## Homo sapiens Histo-blood group ABO system transferase (ABO)

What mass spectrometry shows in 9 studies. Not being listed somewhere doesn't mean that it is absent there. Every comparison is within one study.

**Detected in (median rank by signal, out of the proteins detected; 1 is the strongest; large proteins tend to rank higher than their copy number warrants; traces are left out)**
jejunal mucosa — #2300 of 6400 (1 study)
urine — #1500 of 2300 (1 study)
jejunal enterocytes — #3000 of 6200 (1 study)
colorectal tumor — #4000 of 10000 (1 study)
jejunal enteroids — #3400 of 6700 (1 study)
exocrine pancreas parenchyma — #3600 of 5900 (1 study)
pancreatic stroma — #3500 of 5300 (1 study)
intestinal organoid monolayers (Homo sapiens with microbial community) — #3900 of 6300 (1 study)
transplanted colon organoids — #4700 of 6700 (1 study)

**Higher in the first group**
signet ring carcinoma cells vs non-cancerous epithelial cells, in laser-microdissected cells from formalin-fixed prostate tissue of a patient with signet ring cell carcinoma: 2× (n=3)

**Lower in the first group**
colorectal cancer tumor vs adjacent normal tissue, in colon tissue from colorectal cancer patients: 1.6× (n=45)
acidic pH 6.4 vs pH 7.4, both in hypoxia, in human SW1222 colorectal cancer cells: 1.7× (n=3)